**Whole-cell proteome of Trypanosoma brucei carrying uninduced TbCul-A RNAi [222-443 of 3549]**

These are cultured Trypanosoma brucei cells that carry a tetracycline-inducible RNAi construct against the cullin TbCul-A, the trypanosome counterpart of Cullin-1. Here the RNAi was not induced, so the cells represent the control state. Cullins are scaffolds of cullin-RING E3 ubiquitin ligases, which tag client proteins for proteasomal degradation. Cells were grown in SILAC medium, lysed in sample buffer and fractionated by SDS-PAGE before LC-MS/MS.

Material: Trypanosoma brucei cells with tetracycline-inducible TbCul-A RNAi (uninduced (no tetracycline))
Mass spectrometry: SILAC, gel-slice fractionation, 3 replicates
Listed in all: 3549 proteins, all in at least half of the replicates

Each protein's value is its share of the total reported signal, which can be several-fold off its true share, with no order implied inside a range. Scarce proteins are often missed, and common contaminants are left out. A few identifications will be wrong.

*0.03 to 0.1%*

| id | name |
| --- | --- |
| ELO1 | Fatty acid elongase 1 |
| ENCR | Putative enoyl-CoA reductase |
| GSK3 | Glycogen synthase kinase 3 |
| MKT1 | Post-transcriptional regulator MKT1 |
| Tb05.5K5.130 | paraflagellar rod component par4, putative |
| Tb05.5K5.150 | ras-like small GTPase, putative (TbSAR1) |
| Tb08.27P2.160 | expression site-associated gene (ESAG, pseudogene), putative,expression site-associated gene 3 (ESAG3), degenerate,BAC from homologous region on chr8 |
| Tb11.02.5420 | NADPH-cytochrome p450 reductase, putative |
| Tb11.0840 | Uncharacterized protein |
| Tb11.0845 | dynein light chain LC8, putative (DYNLL1) |
| Tb11.0880 | ribosomal protein L21E (60S), putative |
| Tb11.0890 | epsinR |
| Tb11.1220 | IQ calmodulin-binding protein |
| Tb11.v5.0154 | hypothetical protein, conserved |
| Tb11.v5.0196 | hypothetical protein, conserved |
| TB927.1.1670 | ARM-like helical domain-containing protein |
| TB927.1.180 | retrotransposon hot spot protein 1 (RHS1), putative |
| Tb927.1.190 | retrotransposon hot spot protein (RHS, pseudogene), putative |
| TB927.1.2100 | calpain-like cysteine peptidase, putative,cysteine peptidase, Clan CA, family C2, putative |
| TB927.1.2260 | calpain-like protein fragment, putative |
| Tb927.1.2570 | coatomer beta subunit (beta-coP) |
| TB927.1.2670 | flagellar protein PF16 |
| TB927.1.3000 | aminoacylase, putative,N-acyl-L-amino acid amidohydrolase, putative |
| Tb927.10.10140 | paraflagellar rod component, putative (PFC19) |
| Tb927.10.10390 | trypanothione reductase |
| Tb927.10.1090 | 40S ribosomal protein S23, putative (RPS23) |
| Tb927.10.12700 | pyruvate dehydrogenase E1 alpha subunit, putative |
| Tb927.10.14000 | aconitase (ACO) |
| Tb927.10.14030 | hypothetical protein, conserved |
| Tb927.10.14150 | hypothetical protein, conserved |
| Tb927.10.14160 | aquaporin 3, putative |
| Tb927.10.14490 | hypothetical protein, conserved |
| Tb927.10.14500 | hypothetical protein, conserved |
| Tb927.10.14550 | ATP-dependent DEAD/H RNA helicase, putative |
| Tb927.10.14790 | aminopeptidase, putative,metallo-peptidase, Clan MG, Family M24 |
| Tb927.10.14840 | mitochondrial carrier protein (MCP5a) |
| Tb927.10.14980 | intraflagellar transport protein IFT52, putative (IFT52) |
| Tb927.10.14990 | intraflagellar transport protein IFT80/CHE2, putative (IFT80) |
| Tb927.10.1500 | methionyl-tRNA synthetase, putative (MetRS) |
| Tb927.10.15330 | hypothetical protein, conserved |
| Tb927.10.1560 | hypothetical protein, conserved |
| Tb927.10.1990 | major vault protein, putative (MVP) |
| Tb927.10.2190 | hypothetical protein, conserved |
| Tb927.10.2240 | hypothetical protein, conserved |
| Tb927.10.3710 | proteasome activator protein PA26 |
| Tb927.10.4180 | TFIIF-stimulated CTD phosphatase, putative |
| Tb927.10.5370 | 40S ribosomal protein S10, putative |
| Tb927.10.5480 | 60S ribosomal protein L24, putative |
| Tb927.10.5840 | translation elongation factor 1-beta, putative |
| Tb927.10.7230 | hypothetical protein, conserved |
| Tb927.10.7410 | succinyl-CoA ligase |
| Tb927.10.8040 | adaptin complex 1 subunit, putative,beta-adaptin, fragment (BAD1) |
| Tb927.10.8290 | eukaryotic translation initiation factor 3 subunit 8, putative |
| Tb927.10.8930 | paraflagellar rod component, putative (PFC18) |
| Tb927.10.9190 | isoleucyl-tRNA synthetase, putative (IleRS) |
| Tb927.11.10540 | hypothetical protein, conserved |
| Tb927.11.10760 | kinesin-like protein, putative |
| Tb927.11.11010 | hypothetical protein, conserved |
| Tb927.11.11480 | Trichohyalin, putative |
| Tb927.11.11690 | vacuolar ATP synthase subunit b, putative,v- ATPase B subunit,vacuolar proton pump B subunit |
| Tb927.11.11900 | coatomer gamma subunit, putative,cytosolic coat protein, putative (TbCoatomerGamma) |
| Tb927.11.12150 | flagellar protein essential for flagellar pocket biogenesis (BILBO1) |
| Tb927.11.12530 | hypothetical protein, conserved |
| Tb927.11.12850 | oligopeptidase b,serine peptidase, clan SC, family S9A-like protein (OPB) |
| Tb927.11.13280 | mitochondrial RNA binding protein 2 (GBP25) |
| Tb927.11.14090 | hypothetical protein, conserved |
| Tb927.11.14300 | dynein intermediate chain IC70, putative |
| Tb927.11.1450 | 2-oxoglutarate dehydrogenase E1 component, putative |
| Tb927.11.15140 | hypothetical protein, conserved |
| Tb927.11.15910 | iron superoxide dismutase |
| Tb927.11.16730 | dihydrolipoyl dehydrogenase (GCVL-2) |
| Tb927.11.1740 | intraflagellar transport protein IFT88 (IFT88) |
| Tb927.11.1980 | zinc finger protein family member, putative (ZC3H41) |
| Tb927.11.1990 | arginyl-tRNA synthetase, putative |
| Tb927.11.2360 | phenylalanyl-tRNA synthetase (beta subunit), putative |
| Tb927.11.2470 | aminopeptidase, putative,metallo-peptidase, Clan MF, Family M17 |
| Tb927.11.2500 | carboxypeptidase, putative,metallo-peptidase, Clan MA(E) Family M32 |
| Tb927.11.3310 | ubiquitin-conjugating enzyme, putative,ubiquitin-conjugating enzyme-like protein, putative |
| Tb927.11.3490 | hypothetical protein, conserved |
| Tb927.11.4210 | hypothetical protein, conserved |
| Tb927.11.4300 | 60S ribosomal protein L18, putative (RPL18) |
| Tb927.11.4450 | ALBA-Domain Protein (ALBA2) |
| Tb927.11.4460 | ALBA-Domain Protein (ALBA1) |
| Tb927.11.5000 | dynein intermediate chain IC78, putative |
| Tb927.11.5440 | malic enzyme |
| Tb927.11.5450 | malic enzyme |
| Tb927.11.550 | hypothetical protein SCD6.10 |
| Tb927.11.6160 | eukaryotic release factor 3, putative (ERF3) |
| Tb927.11.6200 | 60S ribosomal protein L28, putative |
| Tb927.11.6370 | leucine-rich repeat protein (LRRP), putative |
| Tb927.11.6460 | hypothetical protein, conserved |
| Tb927.11.7020 | proteasome alpha 7 subunit, putative (PSA4) |
| Tb927.11.7080 | acidocalcisomal pyrophosphatase |
| Tb927.11.7170 | seryl-tRNA synthetase |
| Tb927.11.740 | eukaryotic translation initiation factor 5a, putative (eIF-5A) |
| Tb927.11.7560 | predicted WD40 repeat protein |
| Tb927.11.760 | protein phosphatase 2C, putative |
| Tb927.11.7840 | ribonucleoside-diphosphate reductase large chain (RNR1) |
| Tb927.11.8200 | ribosomal protein S26, putative |
| Tb927.11.9220 | proteasome regulatory non-ATP-ase subunit 2 (RPN2) |
| Tb927.11.9640 | glycyl-tRNA synthetase, putative |
| Tb927.11.9700 | nascent polypeptide associated complex alpha subunit, putative |
| Tb927.11.9720 | 40S ribosomal protein S27, putative |
| Tb927.11.9730 | 60S ribosomal protein L34, putative |
| Tb927.11.9980 | 2-oxoglutarate dehydrogenase E1 component, putative |
| Tb927.2.1080 | retrotransposon hot spot protein 5 (RHS5), putative |
| Tb927.2.1210 | retrotransposon hot spot protein 4 (RHS4), putative |
| Tb927.2.3030 | ATP-dependent Clp protease subunit, heat shock protein 78 (HSP78), putative |
| Tb927.2.4230 | NUP-1 protein, putative |
| Tb927.2.450 | retrotransposon hot spot protein 4 (RHS4), putative |
| Tb927.2.470 | retrotransposon hot spot protein 4 (RHS4), putative |
| Tb927.2.4710 | RNA-binding protein, putative (TRRM1) |
| Tb927.2.5160 | chaperone protein DNAj, putative |
| Tb927.2.5910 | 40S ribosomal protein S13, putative |
| Tb927.2.6000 | glycosylphosphatidylinositol-specific phospholipase C (GPI-PLC) |
| Tb927.2.6090 | 60S ribosomal protein L44,ribosomal protein L36a.e (RPL44) |
| Tb927.3.1370 | 40S ribosomal protein S25, putative |
| Tb927.3.1380 | ATP synthase beta chain, mitochondrial precursor,ATP synthase F1, beta subunit |
| Tb927.3.1790 | pyruvate dehydrogenase E1 beta subunit, putative |
| Tb927.3.2230 | succinyl-CoA synthetase alpha subunit, putative |
| Tb927.3.3300 | hypothetical protein, conserved |
| Tb927.3.3320 | 60S ribosomal protein L13, putative |
| Tb927.3.3490 | high mobility group protein, putative (TDP1) |
| Tb927.3.3690 | flagellar radial spoke protein-like, putative |
| Tb927.3.3750 | paraflagellar rod component, putative (PFC7) |
| Tb927.3.3790 | hypothetical protein, conserved |
| Tb927.3.4790 | aminopeptidase, putative,metallo-peptidase, Clan MA(E) Family M1 |
| Tb927.3.5180 | cofilin/actin depolymerizing factor, putative |
| Tb927.3.5490 | flagellar transport protein, putative (PIFTB2) |
| Tb927.3.5520 | 26S proteasome regulatory non-ATPase subunit (RPN1) |
| Tb927.3.5530 | Tb-292 membrane associated protein (Tb-292) |
| Tb927.4.1860 | ribosomal protein S19, putative |
| Tb927.4.2180 | 60S ribosomal protein L35a, putative |
| Tb927.4.2310 | asparaginyl-tRNA synthetase, putative |
| Tb927.4.760 | gamma-adaptin 1, putative,AP-1 adapter complex gamma subunit, putative |
| Tb927.5.1160 | hypothetical protein, conserved |
| Tb927.5.1300 | vacuolar proton translocating ATPase subunit A, putative |
| Tb927.5.1460 | hypothetical protein, conserved |
| Tb927.5.2090 | kinesin, putative |
| Tb927.5.295b | retrotransposon hotspot (RHS) protein 1 |
| Tb927.5.3800 | glutamine hydrolysing (not ammonia-dependent) carbomoyl phosphate synthase, putative |
| Tb927.5.4380 | kinetoplastid-specific phospho-protein phosphatase, putative |
| Tb927.5.4460 | Major vault protein |
| Tb927.5.800 | casein kinase I, isoform 2 (CK1.2) |
| Tb927.5.930 | NADH-dependent fumarate reductase (FRDg) |
| Tb927.6.1570 | 2-hydroxy-3-oxopropionate reductase, putative |
| Tb927.6.1770 | kinesin, putative |
| Tb927.6.1880 | aspartyl-tRNA synthetase, putative |
| Tb927.6.3500 | endosomal trafficking protein RME-8, putative |
| Tb927.6.3650 | ADP-ribosylation factor, putative |
| Tb927.6.3840 | reticulon domain protein |
| Tb927.6.4500 | hypothetical protein, conserved |
| Tb927.6.4590 | glutamyl-tRNA synthetase, putative |
| Tb927.6.4670 | MORN repeat-containing protein (TbMORN1) |
| Tb927.6.4920 | S-adenosylmethionine synthetase, putative (METK1) |
| Tb927.6.4980 | 40S ribosomal protein S14 (RPS14) |
| Tb927.6.700 | alanyl-tRNA synthetase, putative |
| Tb927.6.720 | 40S ribosomal protein L14, putative |
| Tb927.6.950 | cysteinyl-tRNA synthetase, putative |
| Tb927.6.980 | cysteine peptidase precursor,cysteine peptidase, Clan CA, family C1, Cathepsin L-like (CP) |
| Tb927.7.1110 | asparagine synthetase a, putative |
| Tb927.7.1130 | trypanothione/tryparedoxin dependent peroxidase 2,glutathione peroxidase-like 2 (TDPX2) |
| Tb927.7.2240 | hypothetical protein, conserved |
| Tb927.7.2340 | 40S ribosomal protein S15, putative |
| Tb927.7.2980 | hypothetical protein, conserved |
| Tb927.7.3330 | hypothetical protein, conserved |
| Tb927.7.3370 | hypothetical protein, conserved |
| Tb927.7.3440 | I/6 autoantigen |
| Tb927.7.4060 | calpain-like cysteine peptidase, putative,cysteine peptidase, Clan CA, family C2, putative |
| Tb927.7.4420 | proteasome alpha 3 subunit, putative |
| Tb927.7.4480 | adenosine 5-monophosphoramidase, putative |
| Tb927.7.4570 | inosine-guanine nucleoside hydrolase (IG-NH) |
| Tb927.7.4770 | cyclophilin-type peptidyl-prolyl cis-trans isomerase, putative (PPIase) |
| Tb927.7.5020 | 60S ribosomal protein L19, putative |
| Tb927.7.5790 | protein disulfide isomerase, putative |
| Tb927.7.6910 | hypothetical protein, conserved |
| Tb927.7.7040 | methylthioadenosine phosphorylase, putative (MTAP) |
| Tb927.7.7430 | ATP synthase alpha chain, mitochondrial precursor,ATP synthase F1, alpha subunit |
| Tb927.7.7460 | hypothetical protein, conserved |
| Tb927.8.1200 | vacuolar-type Ca2 -ATPase 2 (TbA2) |
| Tb927.8.2520 | acetyl-CoA synthetase, putative |
| Tb927.8.2540 | 3-ketoacyl-CoA thiolase, putative |
| Tb927.8.2630 | kinesin, putative |
| Tb927.8.3750 | nucleolar protein, putative |
| Tb927.8.4500 | eukaryotic translation initation factor 4 gamma, putative |
| Tb927.8.4580 | hypothetical protein, conserved |
| Tb927.8.4780 | hypothetical protein, conserved |
| Tb927.8.6030 | 60S ribosomal protein L12, putative |
| Tb927.8.6060 | 2-amino-3-ketobutyrate coenzyme A ligase, putative,glycine acetyltransferase, putative |
| Tb927.8.6160 | 40S ribosomal protein S8, putative |
| Tb927.8.6240 | STOP axonemal protein |
| Tb927.8.6760 | IgE-dependent histamine-releasing factor, putative |
| Tb927.8.7100 | acetyl-CoA carboxylase |
| Tb927.8.7980 | vacuolar-type proton translocating pyrophosphatase 1 (TVP1) |
| Tb927.8.980 | phosphoacetylglucosamine mutase, putative,acetylglucosaminephosphomutase, putative,N-acetylglucosamine-phosphate mutase, putative |
| Tb927.9.10100 | hypothetical protein, conserved |
| Tb927.9.10310 | mitochondrial carrier protein (MCP11) |
| Tb927.9.11490 | 60S ribosomal protein L27a,60S ribosomal protein L28,60S ribosomal protein L29 (RPL27A) |
| Tb927.9.11540 | hypothetical protein, conserved |
| Tb927.9.12110 | 6-phosphogluconate dehydrogenase, decarboxylating (gnD) |
| Tb927.9.12240 | unspecified product |
| Tb927.9.12510 | ATP-dependent DEAD/H RNA helicase, putative (DED1) |
| Tb927.9.13920 | kinetoplastid membrane protein KMP-11 (KMP-11) |
| Tb927.9.13990 | RNA-binding protein, putative (DRBD2) |
| Tb927.9.15190 | ribosomal protein L15, putative |
| Tb927.9.15210 | ribosomal protein L36, putative |
| Tb927.9.15420 | unspecified product |
| Tb927.9.15460 | calcium motive p-type ATPase, putative |
| Tb927.9.4190 | fatty acyl CoA syntetase 1 (ACS1) |
| Tb927.9.4500 | heat shock protein, putative,HSP70-like protein |
| Tb927.9.5190 | proliferative cell nuclear antigen (PCNA), putative |
| Tb927.9.5210 | glutaminyl-tRNA synthetase, putative |
| Tb927.9.5690 | 60S acidic ribosomal protein, putative |
| Tb927.9.6560 | protein kinase, putative |
| Tb927.9.7110 | unspecified product |
| Tb927.9.7520 | hypothetical protein, conserved |
| Tb927.9.7620 | 60S ribosomal protein L11, putative |
| Tb927.9.7720 | predicted tetratricopeptide repeat protein |
| Tb927.9.7770 | spermidine synthase (SpSyn) |
| Tb927.9.8740 | RNA-binding protein (DRBD3) |
| Tb927.9.8950 | CAAX prenyl protease 1, putative,metallo- peptidase, Clan M- Family M48 |
| Tb927.9.9290 | Polyadenylate-binding protein 1 (Poly(A)-binding protein 1) (PABP 1) (PABP1) |